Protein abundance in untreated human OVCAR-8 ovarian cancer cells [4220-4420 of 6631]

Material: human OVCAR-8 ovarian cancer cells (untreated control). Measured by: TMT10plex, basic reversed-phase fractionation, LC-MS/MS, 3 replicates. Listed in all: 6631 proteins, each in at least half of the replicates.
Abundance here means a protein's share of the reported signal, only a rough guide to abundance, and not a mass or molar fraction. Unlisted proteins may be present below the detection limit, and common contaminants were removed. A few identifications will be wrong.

Mitochondrial import inner membrane translocase subunit Tim8 A (TIMM8A): 35 ppm; Ubiquitin-conjugating enzyme E2 A (UBE2A): 35 ppm; Protein Mis18-alpha (MIS18A): 35 ppm; SH3 domain-binding protein 5-like (SH3BP5L): 35 ppm; Mitochondrial ribosome-associated GTPase 1 (MTG1): 35 ppm; Ral GTPase-activating protein subunit beta (RALGAPB): 35 ppm; Multivesicular body subunit 12A (MVB12A): 35 ppm; Protein FRG1 (FRG1): 35 ppm; Protein Wiz (WIZ): 35 ppm; Small ribosomal subunit protein mS25 (MRPS25): 35 ppm; Transmembrane protein 223 (TMEM223): 35 ppm; Ubiquitin-associated protein 1 (UBAP1): 35 ppm; Protein numb homolog (NUMB): 35 ppm; Ashwin (C2orf49): 35 ppm; Elongator complex protein 6 (ELP6): 35 ppm; Protein phosphatase 1 regulatory subunit 14A (PPP1R14A): 35 ppm; Zinc finger protein 281 (ZNF281): 35 ppm; Olfactory receptor 4K1 (OR4K1/EMC7): 35 ppm; Derlin-1 (DERL1): 35 ppm; UPF0489 protein C5orf22 (C5orf22): 35 ppm.
Receptor-type tyrosine-protein phosphatase mu (PTPRM): 35 ppm; Phagosome assembly factor 1 (PHAF1): 35 ppm; POC1 centriolar protein homolog A (POC1A): 35 ppm; Coiled-coil domain-containing protein 127 (CCDC127): 35 ppm; Metaxin-3 (MTX3): 35 ppm; Phosphoribosyl pyrophosphate synthase-associated protein 2 (PRPSAP2): 35 ppm; Death-associated protein kinase 2 (DAPK2/DAPK3): 35 ppm; Golgin subfamily A member 7B (GOLGA7B/GOLGA7): 35 ppm; Ribonuclease P protein subunit p14 (RPP14): 35 ppm; Ribonuclease H2 subunit C (RNASEH2C): 35 ppm; Transmembrane protein 222 (TMEM222): 35 ppm; Laminin subunit alpha-5 (LAMA5): 35 ppm; POU domain, class 2, transcription factor 2 (POU2F2/POU2F3/POU2F1): 35 ppm; Mediator of RNA polymerase II transcription subunit 20 (MED20): 35 ppm; RAB7A-interacting MON1-CCZ1 complex subunit 1 (RIMOC1): 35 ppm; RILP-like protein 1 (RILPL1): 35 ppm; BLOC-1-related complex subunit 7 (BORCS7): 34 ppm; Zinc finger SWIM domain-containing protein 8 (ZSWIM8): 34 ppm; Coronin-1A (CORO1A): 34 ppm; Immunoglobulin-binding protein 1 (IGBP1): 34 ppm.
Syntaxin-6 (STX6): 34 ppm; Ras-related protein Rab-8B (RAB8B): 34 ppm; Ecotropic viral integration site 5 protein homolog (EVI5): 34 ppm; Pituitary tumor-transforming gene 1 protein-interacting protein (PTTG1IP): 34 ppm; Histone H2A.V (H2AZ2/H2AZ1): 34 ppm; Iron-sulfur cluster assembly 1 homolog, mitochondrial (ISCA1): 34 ppm; Protein phosphatase 1F (PPM1F): 34 ppm; Protein mono-ADP-ribosyltransferase PARP12 (PARP12): 34 ppm; Tetratricopeptide repeat protein 9C (TTC9C): 34 ppm; STING ER exit protein (STEEP1): 34 ppm; mRNA decay activator protein ZFP36L1 (ZFP36L1): 34 ppm; SWI/SNF-related matrix-associated actin-dependent regulator of chromatin subfamily A member 2 (SMARCA2): 34 ppm; Coiled-coil domain-containing protein 137 (CCDC137): 34 ppm; Xaa-Pro aminopeptidase 3 (XPNPEP3): 34 ppm; 6-phosphofructo-2-kinase/fructose-2,6-bisphosphatase 4 (PFKFB4/PFKFB1/PFKFB3): 34 ppm; Glutathione hydrolase 7 (GGT7): 34 ppm; ATP synthase F(0) complex subunit e, mitochondrial (ATP5ME): 34 ppm; Trafficking protein particle complex subunit 4 (TRAPPC4): 34 ppm; Endosome-associated-trafficking regulator 1 (ENTR1): 34 ppm; Phosphatidylinositol-3,5-bisphosphate 3-phosphatase MTMR14 (MTMR14): 34 ppm.
Serpin B9 (SERPINB9): 34 ppm; N-myc-interactor (NMI): 34 ppm; EGF-containing fibulin-like extracellular matrix protein 1 (EFEMP1): 34 ppm; DDB1- and CUL4-associated factor 16 (DCAF16): 34 ppm; PCNA-associated factor (PCLAF): 34 ppm; Tetratricopeptide repeat protein 33 (TTC33): 34 ppm; Mitofusin-1 (MFN1): 34 ppm; Translocator protein (TSPO): 34 ppm; Kinetochore protein Spc25 (SPC25): 34 ppm; Protein AAR2 homolog (AAR2): 34 ppm; Ribosomal protein S6 kinase beta-2 (RPS6KB2): 34 ppm; E3 SUMO-protein ligase CBX4 (CBX4): 34 ppm; Armadillo repeat-containing X-linked protein 3 (ARMCX3): 34 ppm; Pterin-4-alpha-carbinolamine dehydratase (PCBD1): 34 ppm; Vacuolar protein sorting-associated protein 52 homolog (VPS52): 34 ppm; Protein Njmu-R1 (C17orf75): 34 ppm; Serine/threonine-protein kinase PAK 4 (PAK4/PAK5): 34 ppm; Ubiquitin domain-containing protein 1 (UBTD1/UBTD2): 34 ppm; FMR1-interacting protein NUFIP1 (NUFIP1): 34 ppm; Magnesium transporter MRS2 homolog, mitochondrial (MRS2): 34 ppm.
Protein FAM133B (FAM133B/FAM133A): 34 ppm; Pre-mRNA-splicing factor 38A (PRPF38A): 34 ppm; Collagen alpha-2(VI) chain (COL6A2): 34 ppm; ATP-binding cassette sub-family B member 6 (ABCB6): 34 ppm; Serine/threonine-protein kinase greatwall (MASTL): 34 ppm; Collagen alpha-2(IV) chain (COL4A2): 34 ppm; BRISC and BRCA1-A complex member 1 (BABAM1): 34 ppm; GTPase Era, mitochondrial (ERAL1): 33 ppm; AN1-type zinc finger protein 5 (ZFAND5): 33 ppm; Protein EFR3 homolog A (EFR3A): 33 ppm; Nucleus accumbens-associated protein 2 (NACC2/NACC1): 33 ppm; Protein BANP (BANP): 33 ppm; Zinc finger HIT domain-containing protein 2 (ZNHIT2): 33 ppm; Bifunctional 3'-5' exonuclease/ATP-dependent helicase WRN (WRN): 33 ppm; Protein wntless homolog (WLS): 33 ppm; Protein FAM3C (FAM3C): 33 ppm; Ras and Rab interactor 1 (RIN1): 33 ppm; Nocturnin (NOCT): 33 ppm; Dynein light chain Tctex-type 1 (DYNLT1): 33 ppm; DDB1- and CUL4-associated factor 8-like protein 2 (DCAF8L2/DCAF8L1/DCAF8): 33 ppm.
Chromobox protein homolog 8 (CBX8): 33 ppm; Protein FAM193A (FAM193A): 33 ppm; Protein NipSnap homolog 3B (NIPSNAP3B/NIPSNAP3A): 33 ppm; E3 ubiquitin-protein ligase RNF34 (RNF34): 33 ppm; PHD finger protein 23 (PHF23): 33 ppm; Acyl-CoA dehydrogenase family member 11 (ACAD11): 33 ppm; Mitochondrial inner membrane m-AAA protease component paraplegin (SPG7): 33 ppm; Ubiquitin-conjugating enzyme E2 E2 (UBE2E2): 33 ppm; Methionine synthase reductase (MTRR): 33 ppm; Splicing factor ESS-2 homolog (ESS2): 33 ppm; Zinc finger CCHC-type and RNA-binding motif-containing protein 1 (ZCRB1): 33 ppm; Cyclin-dependent kinase 4 inhibitor B (CDKN2B/CDKN2A): 33 ppm; Ubiquitin carboxyl-terminal hydrolase 6 (USP6/USP32): 33 ppm; Breast cancer anti-estrogen resistance protein 1 (BCAR1): 33 ppm; Serine/threonine-protein phosphatase 2A 55 kDa regulatory subunit B delta isoform (PPP2R2D): 33 ppm; NEDD4-like E3 ubiquitin-protein ligase WWP2 (WWP2): 33 ppm; Zinc finger HIT domain-containing protein 3 (ZNHIT3): 33 ppm; Suppressor APC domain-containing protein 2 (SAPCD2): 33 ppm; Ceramide glucosyltransferase (UGCG): 33 ppm; Iron-sulfur cluster transfer protein NUBPL (NUBPL): 33 ppm.
CCR4-NOT transcription complex subunit 7 (CNOT7): 33 ppm; Protein Hook homolog 1 (HOOK1): 33 ppm; Serine/threonine-protein kinase LATS1 (LATS1): 33 ppm; Actin-binding protein WASF1 (WASF1): 33 ppm; General transcription factor 3C polypeptide 3 (GTF3C3): 33 ppm; Probable E3 ubiquitin-protein ligase IRF2BPL (IRF2BPL): 33 ppm; Ubiquitin carboxyl-terminal hydrolase MINDY-3 (MINDY3): 33 ppm; Insulin-like growth factor 2 (IGF2): 33 ppm; E3 ubiquitin-protein ligase ARIH2 (ARIH2): 33 ppm; BolA-like protein 3 (BOLA3): 32 ppm; Pyrroline-5-carboxylate reductase 2 (PYCR2): 32 ppm; Exonuclease 1 (EXO1): 32 ppm; Nuclear respiratory factor 1 (NRF1): 32 ppm; Unconventional myosin-XIX (MYO19): 32 ppm; E3 ubiquitin-protein ligase PPP1R11 (PPP1R11): 32 ppm; PRKR-interacting protein 1 (PRKRIP1): 32 ppm; Leucine-rich repeat-containing protein 41 (LRRC41): 32 ppm; Eukaryotic translation initiation factor 2D (EIF2D): 32 ppm; Cytoplasmic tRNA 2-thiolation protein 2 (CTU2): 32 ppm; U6 snRNA-associated Sm-like protein LSm4 (LSM4): 32 ppm.
Nucleolar protein 12 (NOL12): 32 ppm; Band 4.1-like protein 1 (EPB41L1): 32 ppm; General transcription factor IIH subunit 4 (GTF2H4): 32 ppm; LYR motif-containing protein 2 (LYRM2): 32 ppm; 52 kDa repressor of the inhibitor of the protein kinase (THAP12): 32 ppm; Probable ATP-dependent RNA helicase DDX49 (DDX49): 32 ppm; Protein CutA (CUTA): 32 ppm; Ras-related protein Rap-2c (RAP2C): 32 ppm; Coiled-coil-helix-coiled-coil-helix domain-containing protein 2 (CHCHD2/CHCHD2P9): 32 ppm; Tripeptidyl-peptidase 1 (TPP1): 32 ppm; Bis(5'-nucleosyl)-tetraphosphatase [asymmetrical] (NUDT2): 32 ppm; UPF0696 protein C11orf68 (C11orf68): 32 ppm; YEATS domain-containing protein 2 (YEATS2): 32 ppm; Carboxypeptidase Z (CPZ): 32 ppm; Ras-related protein Rab-9B (RAB9B/RAB9A): 32 ppm; Mitotic-spindle organizing protein 2B (MZT2B): 32 ppm; Sulfiredoxin-1 (SRXN1): 32 ppm; Protein odr-4 homolog (ODR4): 32 ppm; Nucleolus and neural progenitor protein (NEPRO): 32 ppm; Epidermal growth factor receptor kinase substrate 8 (EPS8): 32 ppm.
Caspase activity and apoptosis inhibitor 1 (CAAP1): 32 ppm; Large ribosomal subunit protein mL43 (MRPL43): 32 ppm; Endoplasmic reticulum mannosyl-oligosaccharide 1,2-alpha-mannosidase (MAN1B1): 32 ppm; Sterile alpha motif domain-containing protein 1 (SAMD1): 32 ppm; U6 snRNA-associated Sm-like protein LSm8 (LSM8): 32 ppm; Putative heat shock protein HSP 90-alpha A4 (HSP90AA4P): 32 ppm; Ribosome biogenesis protein NSA2 homolog (NSA2): 32 ppm; Tudor-interacting repair regulator protein (NUDT16L1): 32 ppm; Sideroflexin-2 (SFXN2): 32 ppm; CTD small phosphatase-like protein 2 (CTDSPL2): 32 ppm; Mitochondrial fission process protein 1 (MTFP1): 32 ppm; Dysbindin (DTNBP1): 32 ppm; Phosphatidylinositol 3,4,5-trisphosphate 3-phosphatase and dual-specificity protein phosphatase PTEN (PTEN): 32 ppm; Signal transducing adapter molecule 2 (STAM2): 32 ppm; Protein farnesyltransferase subunit beta (FNTB): 32 ppm; Small integral membrane protein 13 (SMIM13): 32 ppm; Nuclear receptor coactivator 3 (NCOA3): 32 ppm; Peptidyl-prolyl cis-trans isomerase FKBP11 (FKBP11): 32 ppm; Atypical kinase COQ8A, mitochondrial (COQ8A): 32 ppm; Anthrax toxin receptor 1 (ANTXR1): 32 ppm.
Translation machinery-associated protein 16 (TMA16): 32 ppm; NAD kinase 2, mitochondrial (NADK2): 32 ppm; Alpha-crystallin B chain (CRYAB): 32 ppm; Large ribosomal subunit protein uL29m (MRPL47): 31 ppm; TBC1 domain family member 2B (TBC1D2B): 31 ppm; Selenoprotein F (SELENOF): 31 ppm; Leucine-rich repeat and calponin homology domain-containing protein 1 (LRCH1): 31 ppm; Transcription elongation factor SPT4 (SUPT4H1): 31 ppm; Ceramide synthase 6 (CERS6): 31 ppm; Ribosomal biogenesis factor (RBIS): 31 ppm; Receptor expression-enhancing protein 4 (REEP4): 31 ppm; Large ribosomal subunit protein mL66 (MRPS18A): 31 ppm; Protein Aster-B (GRAMD1B): 31 ppm; SPRY domain-containing protein 7 (SPRYD7): 31 ppm; Exosome complex component CSL4 (EXOSC1): 31 ppm; Golgi SNAP receptor complex member 1 (GOSR1): 31 ppm; Transcription factor MafK (MAFK): 31 ppm; Neuroguidin (NGDN): 31 ppm; Centlein (CNTLN): 31 ppm; Huntingtin-interacting protein K (HYPK): 31 ppm.
CLK4-associating serine/arginine rich protein (CLASRP): 31 ppm.